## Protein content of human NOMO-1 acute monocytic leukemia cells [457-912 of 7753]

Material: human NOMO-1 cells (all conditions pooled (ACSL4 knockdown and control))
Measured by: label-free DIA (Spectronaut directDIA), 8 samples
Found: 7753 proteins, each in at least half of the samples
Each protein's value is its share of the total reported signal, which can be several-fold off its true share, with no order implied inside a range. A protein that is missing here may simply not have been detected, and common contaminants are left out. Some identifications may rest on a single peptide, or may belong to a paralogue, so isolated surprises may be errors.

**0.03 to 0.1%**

| Gene | Protein name |
| --- | --- |
| ACTR2 | Actin-related protein 2 |
| APEH | Acylamino-acid-releasing enzyme |
| APEX1 | DNA repair nuclease/redox regulator APEX1 |
| ARCN1 | Coatomer subunit delta |
| ARF4 | ADP-ribosylation factor 4 |
| ATP2A2 | Sarcoplasmic/endoplasmic reticulum calcium ATPase 2 |
| BZW2 | eIF5-mimic protein 1 |
| CBR1 | Carbonyl reductase [NADPH] 1 |
| COPB1 | Coatomer subunit beta |
| COX7A2 | Cytochrome c oxidase subunit 7A2, mitochondrial |
| CSDE1 | Cold shock domain-containing protein E1 |
| CYBB | NADPH oxidase 2 |
| DAD1 | Dolichyl-diphosphooligosaccharide--protein glycosyltransferase subunit DAD1 |
| DNAJA1 | DnaJ homolog subfamily A member 1 |
| EIF2S2 | Eukaryotic translation initiation factor 2 subunit 2 |
| EIF2S3 | Eukaryotic translation initiation factor 2 subunit 3 |
| EIF4B | Eukaryotic translation initiation factor 4B |
| EIF4G1 | Eukaryotic translation initiation factor 4 gamma 1 |
| ETF1 | Eukaryotic peptide chain release factor subunit 1 |
| ETFB | Electron transfer flavoprotein subunit beta |
| EZR | Ezrin |
| FARSA | Phenylalanine--tRNA ligase alpha subunit |
| GDI2 | Rab GDP dissociation inhibitor beta |
| GLRX3 | Glutaredoxin-3 |
| GNAI2 | Guanine nucleotide-binding protein G(i) subunit alpha-2 |
| HADH | Hydroxyacyl-coenzyme A dehydrogenase, mitochondrial |
| HLA-A | HLA class I histocompatibility antigen, A alpha chain |
| HLA-H | Putative HLA class I histocompatibility antigen, alpha chain H |
| HNRNPR | Heterogeneous nuclear ribonucleoprotein R |
| HSD17B4 | Peroxisomal multifunctional enzyme type 2 |
| HSP90AB3P | Putative heat shock protein HSP 90-beta-3 |
| ITGB2 | Integrin beta-2 |
| LARS1 | Leucine--tRNA ligase, cytoplasmic |
| MATR3 | Matrin-3 |
| ME2 | NAD-dependent malic enzyme, mitochondrial |
| OAT | Ornithine aminotransferase, mitochondrial |
| PAK1 | Serine/threonine-protein kinase PAK 1 |
| PCNA | Proliferating cell nuclear antigen |
| PGM1 | Phosphoglucomutase-1 |
| PHGDH | D-3-phosphoglycerate dehydrogenase |
| PRPF19 | Pre-mRNA-processing factor 19 |
| PSMA3 | Proteasome subunit alpha type-3 |
| PSMB1 | Proteasome subunit beta type-1 |
| PSMB6 | Proteasome subunit beta type-6 |
| PSMC3 | 26S proteasome regulatory subunit 6A |
| PSMC4 | 26S proteasome regulatory subunit 6B |
| PSMD3 | 26S proteasome non-ATPase regulatory subunit 3 |
| RAB5A | Ras-related protein Rab-5A |
| RARS1 | Arginine--tRNA ligase, cytoplasmic |
| RPL13 | Large ribosomal subunit protein eL13 |
| RPL36A | Large ribosomal subunit protein eL42 |
| RPN2 | Dolichyl-diphosphooligosaccharide--protein glycosyltransferase subunit 2 |
| SAR1B | Small COPII coat GTPase SAR1B |
| SEPTIN11 | Septin-11 |
| SERPINH1 | Serpin H1 |
| SLC3A2 | Amino acid transporter heavy chain SLC3A2 |
| SLIRP | SRA stem-loop-interacting RNA-binding protein, mitochondrial |
| SNRPA | U1 small nuclear ribonucleoprotein A |
| SNRPA1 | U2 small nuclear ribonucleoprotein A' |
| SNRPE | Small nuclear ribonucleoprotein E |
| SSBP1 | Single-stranded DNA-binding protein, mitochondrial |
| STOML2 | Stomatin-like protein 2, mitochondrial |
| SUPT16H | FACT complex subunit SPT16 |
| TMA7 | Translation machinery-associated protein 7 |
| TMX1 | Thioredoxin-related transmembrane protein 1 |
| TOP2A | DNA topoisomerase 2-alpha |
| TPM3 | Tropomyosin alpha-3 chain |
| TXN | Thioredoxin |
| TXNDC5 | Thioredoxin domain-containing protein 5 |

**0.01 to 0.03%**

| Gene name | Protein |
| --- | --- |
| AARS1 | Alanine--tRNA ligase, cytoplasmic |
| ABCE1 | ATP-binding cassette sub-family E member 1 |
| ABCF1 | ATP-binding cassette sub-family F member 1 |
| ACAT2 | Acetyl-CoA acetyltransferase, cytosolic |
| ACIN1 | Apoptotic chromatin condensation inducer in the nucleus |
| ACO2 | Aconitate hydratase, mitochondrial |
| ACTL6A | Actin-like protein 6A |
| ACTN4 | Alpha-actinin-4 |
| ACTR1A | Alpha-centractin |
| ACTR3B | Actin-related protein 3B |
| ADH5 | Alcohol dehydrogenase class-3 |
| ADK | Adenosine kinase |
| ADRM1 | Proteasomal ubiquitin receptor ADRM1 |
| ADSL | Adenylosuccinate lyase |
| ADSS2 | Adenylosuccinate synthetase isozyme 2 |
| AHNAK | Neuroblast differentiation-associated protein AHNAK |
| AIFM1 | Apoptosis-inducing factor 1, mitochondrial |
| AIMP2 | Aminoacyl tRNA synthase complex-interacting multifunctional protein 2 |
| ALDH18A1 | Delta-1-pyrroline-5-carboxylate synthase |
| ALDH2 | Aldehyde dehydrogenase, mitochondrial |
| ALDH9A1 | 4-trimethylaminobutyraldehyde dehydrogenase |
| ANXA1 | Annexin A1 |
| ANXA2 | Annexin A2 |
| ANXA7 | Annexin A7 |
| ANXA8/ANXA8L1 | Annexin A8 |
| AP1B1 | AP-1 complex subunit beta-1 |
| AP2M1 | AP-2 complex subunit mu |
| API5 | Apoptosis inhibitor 5 |
| ARHGAP1 | Rho GTPase-activating protein 1 |
| ARHGEF2 | Rho guanine nucleotide exchange factor 2 |
| ARL8B | ADP-ribosylation factor-like protein 8B |
| ASNS | Asparagine synthetase [glutamine-hydrolyzing] |
| ATP1B3 | Sodium/potassium-transporting ATPase subunit beta-3 |
| ATP5F1E/ATP5F1EP2 | ATP synthase F(1) complex subunit epsilon, mitochondrial |
| ATP5ME | ATP synthase F(0) complex subunit e, mitochondrial |
| ATP5MF | ATP synthase F(0) complex subunit f, mitochondrial |
| ATP5MJ | ATP synthase F(0) complex subunit j, mitochondrial |
| ATP5MK | ATP synthase F(0) complex subunit k, mitochondrial |
| ATP6V1A | V-type proton ATPase catalytic subunit A |
| ATP6V1B2 | V-type proton ATPase subunit B, brain isoform |
| BAZ1B | Tyrosine-protein kinase BAZ1B |
| BSG | Basigin |
| BTF3 | Transcription factor BTF3 |
| CAD | Multifunctional protein CAD |
| CAND1 | Cullin-associated NEDD8-dissociated protein 1 |
| CAPN1 | Calpain-1 catalytic subunit |
| CAPRIN1 | Caprin-1 |
| CARS1 | Cysteine--tRNA ligase, cytoplasmic |
| CBX3 | Chromobox protein homolog 3 |
| CCAR2 | Cell cycle and apoptosis regulator protein 2 |
| CD44 | CD44 antigen |
| CDC5L | Cell division cycle 5-like protein |
| CDNF | Cerebral dopamine neurotrophic factor |
| CDV3 | Protein CDV3 homolog |
| CHMP4B | Charged multivesicular body protein 4b |
| CKAP4 | Cytoskeleton-associated protein 4 |
| CLNS1A | Methylosome subunit pICln |
| CLPX | ATP-dependent clpX-like chaperone, mitochondrial |
| CLTCL1 | Clathrin heavy chain 2 |
| CNDP2 | Cytosolic non-specific dipeptidase |
| CNN2 | Calponin-2 |
| COASY | Bifunctional coenzyme A synthase |
| COLGALT1 | Procollagen galactosyltransferase 1 |
| COPE | Coatomer subunit epsilon |
| COPG1 | Coatomer subunit gamma-1 |
| COPZ1 | Coatomer subunit zeta-1 |
| CORO1B | Coronin-1B |
| CORO1C | Coronin-1C |
| COX6C | Cytochrome c oxidase subunit 6C |
| CPSF2 | Cleavage and polyadenylation specificity factor subunit 2 |
| CPSF6 | Cleavage and polyadenylation specificity factor subunit 6 |
| CPSF7 | Cleavage and polyadenylation specificity factor subunit 7 |
| CPT1A | Carnitine O-palmitoyltransferase 1, liver isoform |
| CRYZL1 | Quinone oxidoreductase-like protein 1 |
| CSRP1 | Cysteine and glycine-rich protein 1 |
| CTBP1 | C-terminal-binding protein 1 |
| CTPS1 | CTP synthase 1 |
| CTSC | Dipeptidyl peptidase 1 |
| CTSZ | Cathepsin Z |
| CYB5R3 | NADH-cytochrome b5 reductase 3 |
| CYBA | Cytochrome b-245 light chain |
| CYC1 | Cytochrome c1, heme protein, mitochondrial |
| CYP27A1 | Sterol 26-hydroxylase, mitochondrial |
| CYRIB | CYFIP-related Rac1 interactor B |
| DDB1 | DNA damage-binding protein 1 |
| DDX1 | ATP-dependent RNA helicase DDX1 |
| DDX18 | ATP-dependent RNA helicase DDX18 |
| DDX19A | ATP-dependent RNA helicase DDX19A |
| DDX39A | ATP-dependent RNA helicase DDX39A |
| DDX42 | ATP-dependent RNA helicase DDX42 |
| DDX46 | Probable ATP-dependent RNA helicase DDX46 |
| DDX6 | Probable ATP-dependent RNA helicase DDX6 |
| DECR1 | 2,4-dienoyl-CoA reductase [(3E)-enoyl-CoA-producing], mitochondrial |
| DHRS9 | Dehydrogenase/reductase SDR family member 9 |
| DIAPH1 | Protein diaphanous homolog 1 |
| DIS3 | Exosome complex exonuclease RRP44 |
| DLAT | Dihydrolipoyllysine-residue acetyltransferase component of pyruvate dehydrogenase complex, mitochondrial |
| DLD | Dihydrolipoyl dehydrogenase, mitochondrial |
| DLST | Dihydrolipoyllysine-residue succinyltransferase component of 2-oxoglutarate dehydrogenase complex, mitochondrial |
| DNAJA2 | DnaJ homolog subfamily A member 2 |
| DNAJA3 | DnaJ homolog subfamily A member 3, mitochondrial |
| DNAJC3 | DnaJ homolog subfamily C member 3 |
| DNAJC8 | DnaJ homolog subfamily C member 8 |
| DNAJC9 | DnaJ homolog subfamily C member 9 |
| DNM1L | Dynamin-1-like protein |
| DNM2 | Dynamin-2 |
| DPM1 | Dolichol-phosphate mannosyltransferase subunit 1 |
| DPP3 | Dipeptidyl peptidase 3 |
| DRG1 | Developmentally-regulated GTP-binding protein 1 |
| DSG2 | Desmoglein-2 |
| DUT | Deoxyuridine 5'-triphosphate nucleotidohydrolase, mitochondrial |
| DYNC1H1 | Cytoplasmic dynein 1 heavy chain 1 |
| ECHS1 | Enoyl-CoA hydratase, mitochondrial |
| EEF1A2 | Elongation factor 1-alpha 2 |
| EEF1B2 | Elongation factor 1-beta |
| EEF1E1 | Eukaryotic translation elongation factor 1 epsilon-1 |
| EFHD2 | EF-hand domain-containing protein D2 |
| EIF2A | Eukaryotic translation initiation factor 2A |
| EIF3F | Eukaryotic translation initiation factor 3 subunit F |
| EIF3G | Eukaryotic translation initiation factor 3 subunit G |
| EIF3I | Eukaryotic translation initiation factor 3 subunit I |
| EIF3L | Eukaryotic translation initiation factor 3 subunit L |
| EIF5 | Eukaryotic translation initiation factor 5 |
| EIF5B | Eukaryotic translation initiation factor 5B |
| EIF6 | Eukaryotic translation initiation factor 6 |
| ELANE | Neutrophil elastase |
| ELMO1 | Engulfment and cell motility protein 1 |
| ERAP1 | Endoplasmic reticulum aminopeptidase 1 |
| ERLIN2 | Erlin-2 |
| ETFA | Electron transfer flavoprotein subunit alpha, mitochondrial |
| FAF1 | FAS-associated factor 1 |
| FAH | Fumarylacetoacetase |
| FARSB | Phenylalanine--tRNA ligase beta subunit |
| FBL | rRNA 2'-O-methyltransferase fibrillarin |
| FDFT1 | Squalene synthase |
| FDPS | Farnesyl pyrophosphate synthase |
| FERMT3 | Fermitin family homolog 3 |
| FKBP1A | Peptidyl-prolyl cis-trans isomerase FKBP1A |
| FLII | Protein flightless-1 homolog |
| FLNA | Filamin-A |
| FLNB | Filamin-B |
| FXR1 | RNA-binding protein FXR1 |
| G3BP1 | Ras GTPase-activating protein-binding protein 1 |
| GARS1 | Glycine--tRNA ligase |
| GCN1 | Stalled ribosome sensor GCN1 |
| GFM1 | Elongation factor G, mitochondrial |
| GHITM | Growth hormone-inducible transmembrane protein |
| GLS | Glutaminase kidney isoform, mitochondrial |
| GMDS | GDP-mannose 4,6 dehydratase |
| GMFG | Glia maturation factor gamma |
| GNL1 | Guanine nucleotide-binding protein-like 1 |
| GPS1 | COP9 signalosome complex subunit 1 |
| GPX1 | Glutathione peroxidase 1 |
| GRB2 | Growth factor receptor-bound protein 2 |
| GRK2 | Beta-adrenergic receptor kinase 1 |
| GSN | Gelsolin |
| H1-3 | Histone H1.3 |
| HARS1 | Histidine--tRNA ligase, cytoplasmic |
| HEXB | Beta-hexosaminidase subunit beta |
| HNRNPAB | Heterogeneous nuclear ribonucleoprotein A/B |
| HNRNPUL1 | Heterogeneous nuclear ribonucleoprotein U-like protein 1 |
| HNRNPUL2 | Heterogeneous nuclear ribonucleoprotein U-like protein 2 |
| HP1BP3 | Heterochromatin protein 1-binding protein 3 |
| HPRT1 | Hypoxanthine-guanine phosphoribosyltransferase |
| HSD17B10 | 3-hydroxyacyl-CoA dehydrogenase type-2 |
| HSD17B12 | Very-long-chain 3-oxoacyl-CoA reductase |
| HSPA4L | Heat shock 70 kDa protein 4L |
| HVCN1 | Voltage-gated hydrogen channel 1 |
| HYOU1 | Hypoxia up-regulated protein 1 |
| IGF2BP2 | Insulin-like growth factor 2 mRNA-binding protein 2 |
| IMMT | MICOS complex subunit MIC60 |
| IPO5 | Importin-5 |
| IPO7 | Importin-7 |
| IRS2 | Insulin receptor substrate 2 |
| KARS1 | Lysine--tRNA ligase |
| KAT6A | Histone acetyltransferase KAT6A |
| KIF15 | Kinesin-like protein KIF15 |
| KPNA2 | Importin subunit alpha-1 |
| LAMP1 | Lysosome-associated membrane glycoprotein 1 |
| LAP3 | Cytosol aminopeptidase |
| LARP1 | La-related protein 1 |
| LASP1 | LIM and SH3 domain protein 1 |
| LGALS1 | Galectin-1 |
| LONP1 | Lon protease homolog, mitochondrial |
| LTA4H | Leukotriene A-4 hydrolase |
| LUC7L2 | Putative RNA-binding protein Luc7-like 2 |
| LYPLA1 | Acyl-protein thioesterase 1 |
| MAGI3 | Membrane-associated guanylate kinase, WW and PDZ domain-containing protein 3 |
| MAN2B1 | Lysosomal alpha-mannosidase |
| MARS1 | Methionine--tRNA ligase, cytoplasmic |
| MAT2B | Methionine adenosyltransferase 2 subunit beta |
| MCTS1 | Malignant T-cell-amplified sequence 1 |
| MGST2 | Microsomal glutathione S-transferase 2 |
| MIA3 | Transport and Golgi organization protein 1 homolog |
| MKI67 | Proliferation marker protein Ki-67 |
| MLEC | Malectin |
| MOGS | Mannosyl-oligosaccharide glucosidase |
| MPO | Myeloperoxidase |
| MRPS27 | Small ribosomal subunit protein mS27 |
| MTA2 | Metastasis-associated protein MTA2 |
| MTHFD2 | Bifunctional methylenetetrahydrofolate dehydrogenase/cyclohydrolase, mitochondrial |
| MYDGF | Myeloid-derived growth factor |
| NAA15 | N-alpha-acetyltransferase 15, NatA auxiliary subunit |
| NANS | N-acetylneuraminate-9-phosphate synthase |
| NAP1L1 | Nucleosome assembly protein 1-like 1 |
| NAP1L4 | Nucleosome assembly protein 1-like 4 |
| NARS1 | Asparagine--tRNA ligase, cytoplasmic |
| NASP | Nuclear autoantigenic sperm protein |
| NDUFA13 | NADH dehydrogenase [ubiquinone] 1 alpha subcomplex subunit 13 |
| NEDD8 | Ubiquitin-like protein NEDD8 |
| NLRP10 | NACHT, LRR and PYD domains-containing protein 10 |
| NOLC1 | Nucleolar and coiled-body phosphoprotein 1 |
| NOMO2 | BOS complex subunit NOMO2 |
| NPEPPS | Puromycin-sensitive aminopeptidase |
| NSF | Vesicle-fusing ATPase |
| NSUN2 | RNA cytosine C(5)-methyltransferase NSUN2 |
| NUP93 | Nuclear pore complex protein Nup93 |
| OGDH | 2-oxoglutarate dehydrogenase complex component E1 |
| PABPC1L | Polyadenylate-binding protein 1-like |
| PABPC4 | Polyadenylate-binding protein 4 |
| PAPSS1 | Bifunctional 3'-phosphoadenosine 5'-phosphosulfate synthase 1 |
| PARD6A | Partitioning defective 6 homolog alpha |
| PARK7 | Parkinson disease protein 7 |
| PCMT1 | Protein-L-isoaspartate(D-aspartate) O-methyltransferase |
| PDAP1 | 28 kDa heat- and acid-stable phosphoprotein |
| PDCD10 | Programmed cell death protein 10 |
| PDCD6IP | Programmed cell death 6-interacting protein |
| PDHB | Pyruvate dehydrogenase E1 component subunit beta, mitochondrial |
| PDIA4 | Protein disulfide-isomerase A4 |
| PDLIM1 | PDZ and LIM domain protein 1 |
| PDS5B | Sister chromatid cohesion protein PDS5 homolog B |
| PFAS | Phosphoribosylformylglycinamidine synthase |
| PGAM5 | Serine/threonine-protein phosphatase PGAM5, mitochondrial |
| PGM2 | Phosphopentomutase |
| PLEC | Plectin |
| PLP2 | Proteolipid protein 2 |
| PLPBP | Pyridoxal phosphate homeostasis protein |
| PMPCB | Mitochondrial-processing peptidase subunit beta |
| POR | NADPH--cytochrome P450 reductase |
| PPA1 | Inorganic pyrophosphatase |
| PPA2 | Inorganic pyrophosphatase 2, mitochondrial |
| PPIF | Peptidyl-prolyl cis-trans isomerase F, mitochondrial |
| PPP1CC | Serine/threonine-protein phosphatase PP1-gamma catalytic subunit |
| PPP2R1A | Serine/threonine-protein phosphatase 2A 65 kDa regulatory subunit A alpha isoform |
| PPP2R2A | Serine/threonine-protein phosphatase 2A 55 kDa regulatory subunit B alpha isoform |
| PRDX4 | Peroxiredoxin-4 |
| PRKCSH | Glucosidase 2 subunit beta |
| PRMT1 | Protein arginine N-methyltransferase 1 |
| PRMT5 | Protein arginine N-methyltransferase 5 |
| PRPF40A | Pre-mRNA-processing factor 40 homolog A |
| PRPF6 | Pre-mRNA-processing factor 6 |
| PRPS2 | Ribose-phosphate pyrophosphokinase 2 |
| PRRC2C | Protein PRRC2C |
| PSAT1 | Phosphoserine aminotransferase |
| PSMA2 | Proteasome subunit alpha type-2 |
| PSMA5 | Proteasome subunit alpha type-5 |
| PSMB2 | Proteasome subunit beta type-2 |
| PSMB3 | Proteasome subunit beta type-3 |
| PSMC5 | 26S proteasome regulatory subunit 8 |
| PSMD1 | 26S proteasome non-ATPase regulatory subunit 1 |
| PSMD12 | 26S proteasome non-ATPase regulatory subunit 12 |
| PSMD13 | 26S proteasome non-ATPase regulatory subunit 13 |
| PSMD8 | 26S proteasome non-ATPase regulatory subunit 8 |
| PSME1 | Proteasome activator complex subunit 1 |
| PSME2 | Proteasome activator complex subunit 2 |
| PSPC1 | Paraspeckle component 1 |
| PTPA | Serine/threonine-protein phosphatase 2A activator |
| PUF60 | Poly(U)-binding-splicing factor PUF60 |
| RAB10 | Ras-related protein Rab-10 |
| RAB11B | Ras-related protein Rab-11B |
| RAB14 | Ras-related protein Rab-14 |
| RAB5C | Ras-related protein Rab-5C |
| RANGAP1 | Ran GTPase-activating protein 1 |
| RBBP7 | Histone-binding protein RBBP7 |
| RBM25 | RNA-binding protein 25 |
| RBM39 | RNA-binding protein 39 |
| RCC1 | Regulator of chromosome condensation |
| RFC2 | Replication factor C subunit 2 |
| RHOG | Rho-related GTP-binding protein RhoG |
| RNH1 | Ribonuclease inhibitor |
| RPA1 | Replication protein A 70 kDa DNA-binding subunit |
| RPL18A | Large ribosomal subunit protein eL20 |
| RPL21 | Large ribosomal subunit protein eL21 |
| RPL22L1 | Ribosomal protein eL22-like |
| RPL28 | Large ribosomal subunit protein eL28 |
| RPL35A | Large ribosomal subunit protein eL33 |
| RPS12 | Small ribosomal subunit protein eS12 |
| RPS27L | Ribosomal protein eS27-like |
| RRM1 | Ribonucleoside-diphosphate reductase large subunit |
| RSBN1L | Lysine-specific demethylase RSBN1L |
| RTCB | RNA-splicing ligase RtcB homolog |
| SACM1L | Phosphatidylinositol-3-phosphatase SAC1 |
| SAFB2 | Scaffold attachment factor B2 |
| SART3 | Spliceosome associated factor 3, U4/U6 recycling protein |
| SCAF11 | Protein SCAF11 |
| SCD5 | Stearoyl-CoA desaturase 5 |
| SEC24C | Protein transport protein Sec24C |
| SEC31A | Protein transport protein Sec31A |
| SEC61A1 | Protein transport protein Sec61 subunit alpha isoform 1 |
| SEC61B | Protein transport protein Sec61 subunit beta |
| SEPTIN2 | Septin-2 |
| SEPTIN7 | Septin-7 |
| SEPTIN9 | Septin-9 |
| SERPINB6 | Serpin B6 |
| SERPINB8 | Serpin B8 |
| SF3A1 | Splicing factor 3A subunit 1 |
| SF3A3 | Splicing factor 3A subunit 3 |
| SF3B6 | Splicing factor 3B subunit 6 |
| SFXN1 | Sideroflexin-1 |
| SLC1A5 | Neutral amino acid transporter B(0) |
| SLC25A11 | Mitochondrial 2-oxoglutarate/malate carrier protein |
| SLC25A13 | Electrogenic aspartate/glutamate antiporter SLC25A13, mitochondrial |
| SMARCA5 | SWI/SNF-related matrix-associated actin-dependent regulator of chromatin subfamily A member 5 |
| SMC1A | Structural maintenance of chromosomes protein 1A |
| SMC2 | Structural maintenance of chromosomes protein 2 |
| SMC3 | Structural maintenance of chromosomes protein 3 |
| SMC4 | Structural maintenance of chromosomes protein 4 |
| SNRNP200 | U5 small nuclear ribonucleoprotein 200 kDa helicase |
| SNW1 | SNW domain-containing protein 1 |
| SOD1 | Superoxide dismutase [Cu-Zn] |
| SPTAN1 | Spectrin alpha chain, non-erythrocytic 1 |
| SRM | Spermidine synthase |
| SRP14 | Signal recognition particle 14 kDa protein |
| SRP68 | Signal recognition particle subunit SRP68 |
| SRPRB | Signal recognition particle receptor subunit beta |
| SRRM2 | Serine/arginine repetitive matrix protein 2 |
| SRRT | Serrate RNA effector molecule homolog |
| SRSF2 | Serine/arginine-rich splicing factor 2 |
| SSR3 | Translocon-associated protein subunit gamma |
| STIM1 | Stromal interaction molecule 1 |
| STMN1 | Stathmin |
| STRAP | Serine-threonine kinase receptor-associated protein |
| STT3B | Dolichyl-diphosphooligosaccharide--protein glycosyltransferase subunit STT3B |
| SUCLA2 | Succinate--CoA ligase [ADP-forming] subunit beta, mitochondrial |
| SUCLG1 | Succinate--CoA ligase [ADP/GDP-forming] subunit alpha, mitochondrial |
| SUMO3 | Small ubiquitin-related modifier 3 |
| TAF1 | Transcription initiation factor TFIID subunit 1 |
| TARS3 | Threonine--tRNA ligase 2, cytoplasmic |
| TBL2 | Transducin beta-like protein 2 |
| TFAM | Transcription factor A, mitochondrial |
| THRAP3 | Thyroid hormone receptor-associated protein 3 |
| TIAL1 | Nucleolysin TIAR |
| TIMM50 | Mitochondrial import inner membrane translocase subunit TIM50 |
| TM9SF2 | Transmembrane 9 superfamily member 2 |
| TMED10 | Transmembrane emp24 domain-containing protein 10 |
| TNPO1 | Transportin-1 |
| TOMM22 | Mitochondrial import receptor subunit TOM22 homolog |
| TP53RK | EKC/KEOPS complex subunit TP53RK |
| TPM4 | Tropomyosin alpha-4 chain |
| TPP1 | Tripeptidyl-peptidase 1 |
| TPP2 | Tripeptidyl-peptidase 2 |
| TRMT10C | tRNA methyltransferase 10 homolog C |
| TSN | Translin |
| TTLL12 | Tubulin--tyrosine ligase-like protein 12 |
| TUBB4A | Tubulin beta-4A chain |
| TUBB6 | Tubulin beta-6 chain |
| TWF2 | Twinfilin-2 |
| TXNL1 | Thioredoxin-like protein 1 |
| TXNRD1 | Thioredoxin reductase 1, cytoplasmic |
| TYMS | Thymidylate synthase |
| UAP1L1 | UDP-N-acetylhexosamine pyrophosphorylase-like protein 1 |
| UBA2 | SUMO-activating enzyme subunit 2 |
| UBE2I | SUMO-conjugating enzyme UBC9 |
| UBE2K | Ubiquitin-conjugating enzyme E2 K |
| UBE2M | NEDD8-conjugating enzyme Ubc12 |
| UBE2S | Ubiquitin-conjugating enzyme E2 S |
| UBE2V2 | Ubiquitin-conjugating enzyme E2 variant 2 |
| UGP2 | UTP--glucose-1-phosphate uridylyltransferase |
| UPF1 | Regulator of nonsense transcripts 1 |
| UQCR10 | Cytochrome b-c1 complex subunit 9 |
| UQCRC2 | Cytochrome b-c1 complex subunit 2, mitochondrial |
| UQCRFS1 | Cytochrome b-c1 complex subunit Rieske, mitochondrial |
| USP14 | Ubiquitin carboxyl-terminal hydrolase 14 |
| USP5 | Ubiquitin carboxyl-terminal hydrolase 5 |
| USP7 | Ubiquitin carboxyl-terminal hydrolase 7 |
| VPS35 | Vacuolar protein sorting-associated protein 35 |
| VPS4B | Vacuolar protein sorting-associated protein 4B |
| VRK1 | Serine/threonine-protein kinase VRK1 |
| VTA1 | Vacuolar protein sorting-associated protein VTA1 homolog |
| WDR77 | Methylosome protein WDR77 |
| WIPF1 | WAS/WASL-interacting protein family member 1 |
| XPNPEP1 | Xaa-Pro aminopeptidase 1 |
| XPO1 | Exportin-1 |
| XPO7 | Exportin-7 |
| YBX3 | Y-box-binding protein 3 |
| YWHAQ | 14-3-3 protein theta |
| ZNF207 | BUB3-interacting and GLEBS motif-containing protein ZNF207 |